Title: dpy-4, DumPY: shorter than wild-type in Caenorhabditis elegans [O62432]

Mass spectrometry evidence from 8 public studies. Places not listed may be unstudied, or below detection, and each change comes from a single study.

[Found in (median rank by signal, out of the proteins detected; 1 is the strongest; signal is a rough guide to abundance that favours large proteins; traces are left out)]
- whole body — #1000 of 5100 (3 studies, 960 to 2100)
- larva — #1000 of 3300 (1 study)
- whole animal — #2900 of 4300 (1 study)

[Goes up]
- insoluble protein aggregates from Caenorhabditis elegans | day 6 vs day 0, wild type | 2.6× (n=3)
- whole Caenorhabditis elegans worms | ufd-3 mutant vs wild type | 4.3× (n=3)
- whole adult C. elegans worms | day 5 vs day 1 of adulthood, wild type | 1.6× (n=4)
- whole 4-day-old adult Caenorhabditis elegans EG1285 unc-47p::GFP GABAergic reporter worms | 200 µg/mL silica nanoparticles vs water mock control | 4.7× (n=6)